Coiled-coil domain-containing protein 158 (Ccdc158), Mus musculus [Q8CDI6]

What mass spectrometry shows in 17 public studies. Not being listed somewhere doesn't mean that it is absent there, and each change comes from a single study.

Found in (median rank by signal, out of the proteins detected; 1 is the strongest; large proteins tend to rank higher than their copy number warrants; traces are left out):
• muscle: #260 of 840 (1 study)
• tendon: #990 of 2300 (1 study)
• cortical GFP-negative cells: #1900 of 4700 (1 study)
• B cells: #2700 of 6000 (1 study)
• round spermatids: #2900 of 6100 (2 studies, 2300 to 3500)
• osteoclasts: #2300 of 3500 (1 study)
• nucleus pulposus: #2900 of 4300 (1 study)
• testis: #4200 of 8500 (4 studies, 2000 to 4400)
• NIH-3T3 cells: #4100 of 6800 (1 study)
• lung: #6800 of 9700 (1 study)

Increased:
• brain of C57BL/6J mice; 4 weeks vs 1 week of age: 2.3x (n=9)
• medium conditioned for 24 h by gonadal white adipose tissue adipocytes from high-fat-diet-fed mice; medium from Atg7 knockout adipocytes vs medium from wild type adipocytes, both on high-fat diet: 1.5x (n=4)
• kidney of C57BL/6J mice; 4 weeks vs 1 week of age: 2.2x (n=10)
• liver of mice; advanced NASH (fibrotic) vs normal: 1.7x (n=8)
• sorted male germ cells from mouse testis; round spermatids vs late diplotene spermatocytes: 1.9x (n=3)
• sorted male germ cells from mouse testis; zygotene vs leptotene spermatocytes: 4.9x (n=3)

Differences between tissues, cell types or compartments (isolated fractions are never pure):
• Mus musculus; GFP-positive interneurons vs GFP-negative cells, both sham: 1.9x lower (n=6)